## Sus scrofa Ectonucleotide pyrophosphatase/phosphodiesterase 4 (ENPP4)

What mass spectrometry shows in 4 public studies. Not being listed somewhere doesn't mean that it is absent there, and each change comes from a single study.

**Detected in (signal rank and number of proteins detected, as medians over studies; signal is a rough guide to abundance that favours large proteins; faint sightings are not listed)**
ileum | #1000 of 3300 (1 study)
proximal colon | #1700 of 3500 (1 study)
cecum | #2500 of 3500 (1 study)
endometrium | #3100 of 5100 (1 study)
anterior pituitary cells | #3600 of 6400 (1 study)
pituitary gland | #4000 of 6400 (1 study)